## rpe, Ribulose-phosphate 3-epimerase, Pseudomonas aeruginosa

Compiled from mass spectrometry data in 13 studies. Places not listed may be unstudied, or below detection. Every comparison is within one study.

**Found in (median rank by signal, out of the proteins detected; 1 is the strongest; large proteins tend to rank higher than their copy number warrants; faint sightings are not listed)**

- pellicle biofilm | #230 of 1800 (1 study)
- cultured cells | #710 of 2900 (12 studies, middle half 460 to 1000)
- intracellular in epithelial cells (Pseudomonas aeruginosa with Homo sapiens) | #860 of 4200 (1 study)
- cultured cells (Pseudomonas aeruginosa with Pseudomonas phage phiKZ) | #860 of 3300 (1 study)

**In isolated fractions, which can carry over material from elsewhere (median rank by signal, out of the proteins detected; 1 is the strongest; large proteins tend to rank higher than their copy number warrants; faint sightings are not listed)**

- cultured cells, soluble fraction | #400 of 2200 (1 study)